== Saccharomyces cerevisiae SPT16 (FACT complex subunit SPT16) ==

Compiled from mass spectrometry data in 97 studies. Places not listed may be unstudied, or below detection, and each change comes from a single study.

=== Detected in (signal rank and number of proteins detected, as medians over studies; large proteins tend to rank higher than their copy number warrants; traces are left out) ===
• cultured cells: rank 500 of 3000 (83 studies, middle half 360 to 740)
• meiotic cells: rank 580 of 2600 (1 study)
• colonies: rank 890 of 2500 (1 study)

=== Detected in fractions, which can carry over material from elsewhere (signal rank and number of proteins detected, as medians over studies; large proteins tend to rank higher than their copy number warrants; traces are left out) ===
• cultured cells, chromatin: rank 38 of 4300 (2 studies, 24 to 51)
• cultured cells, crude membranes: rank 290 of 3500 (1 study)
• cultured cells, vacuoles: rank 170 of 1200 (2 studies, 160 to 190)
• cultured cells, pellet fraction (high molecular weight complexes): rank 180 of 830 (1 study)
• cultured cells, nucleus: rank 370 of 3400 (2 studies, 100 to 640)
• cultured cells, 24,000 g pellet: rank 430 of 3400 (1 study)
• cultured cells, soluble fraction: rank 390 of 2700 (3 studies, 390 to 510)
• cultured cells, 78,000 g pellet: rank 410 of 2800 (1 study)
• cultured cells, 12,000 g pellet: rank 550 of 3600 (1 study)
• cultured cells, insoluble fraction: rank 530 of 3000 (2 studies, 450 to 600)
• cultured cells, mitochondria: rank 590 of 3500 (2 studies, 420 to 760)
• cultured cells, ribosomes: rank 500 of 1900 (1 study)
• cultured cells, 6,000 g pellet: rank 750 of 4000 (1 study)
• cultured cells, cytosol: rank 680 of 2600 (1 study)
• cultured cells, 3,000 g pellet: rank 980 of 3900 (1 study)
• cultured cells, 1,000 g pellet: rank 1100 of 3900 (1 study)

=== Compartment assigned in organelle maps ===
• nucleus: yeast cells

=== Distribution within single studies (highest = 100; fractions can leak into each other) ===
• fractions of cultured cells: whole 100, crude membranes 72, ER membranes, Rtn1 immunoisolation 21, carbonate-washed membranes 14
• fractions of cultured cells: 24,000 g pellet 100, 78,000 g pellet 82, 12,000 g pellet 78, 6,000 g pellet 72, down to 1,000 g pellet 45

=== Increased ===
• Hsf1 depletion with Msn2/Msn4 deletion vs wild type, at 37 °C for 60 min [Saccharomyces cerevisiae cells]: 1.5-fold (n=3)

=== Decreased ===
• 46 °C for 10 min vs 25 °C [soluble fraction of Saccharomyces cerevisiae cultures]: 2.3-fold (n=3)
• 46 °C for 30 min vs 25 °C [soluble fraction of Saccharomyces cerevisiae cultures]: 100-fold (n=3)
• Zeocin vs untreated, in wild-type cells [chromatin fraction of alpha-factor G1-arrested Saccharomyces cerevisiae cells]: 2.5-fold (n=3)
• 42 °C for 60 min vs 25 °C, Hsf1-depleted Msn2/4-deleted cells [Saccharomyces cerevisiae cells]: 1.7-fold (n=3)
• ethanol vs glucose as carbon source, wild type [Saccharomyces cerevisiae cells]: 1.6-fold (n=4)

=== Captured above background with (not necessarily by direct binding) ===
• Sgo1-6His-3Flag pull-down vs untagged control [affinity purifications of Sgo1-6His-3Flag from Saccharomyces cerevisiae cells arrested in benomyl vs affinity purifications from Saccharomyces cerevisiae cells arrested in benomyl]: 43-fold (n=3)
• GFP-Psf2 pull-down vs untagged control, S phase [anti-GFP pull-downs from Saccharomyces cerevisiae cells]: 210-fold (n=3)
• GFP-Psf2 pull-down vs untagged control, hydroxyurea-arrested S phase [anti-GFP pull-downs from Saccharomyces cerevisiae cells]: 48-fold (n=3)
• EWS::FLI1-expressing cells vs empty plasmid cells, anti-EWSR1 pull-down [anti-EWSR1 immunoprecipitates from Saccharomyces cerevisiae cells]: 2.1-fold (n=3)

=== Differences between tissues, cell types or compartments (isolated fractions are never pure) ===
• pellet vs supernatant fraction, unstressed [high-speed sedimentation fractions of cross-linked lysate of Saccharomyces cerevisiae cells expressing Myc-tagged Tpk3]: 2-fold higher (n=3)
• Elo3-isolated ER membranes vs whole cell lysate [Saccharomyces cerevisiae cells expressing Elo3 bait grown in SCD complete medium]: 2.7-fold lower (n=3)
• Rtn1-isolated ER membranes vs whole cell lysate [Saccharomyces cerevisiae cells expressing Rtn1 bait grown in SCD complete medium]: 2.9-fold lower (n=3)

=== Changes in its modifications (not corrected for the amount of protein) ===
• S473 phosphorylation (P32558): rapamycin for 1 h vs untreated, in npr1 deletion cells [Saccharomyces cerevisiae cells grown in synthetic dextrose complete medium]: 1.7-fold lower (n=3)
• S526 phosphorylation (P32558): nitrogen starvation vs exponential growth, wild type [Saccharomyces cerevisiae wild-type cells grown in synthetic dextrose complete medium]: 2.3-fold higher (n=6)
• S606 phosphorylation (P32558): nitrogen starvation vs exponential growth, wild type [Saccharomyces cerevisiae wild-type cells grown in synthetic dextrose complete medium]: 1.9-fold lower (n=6)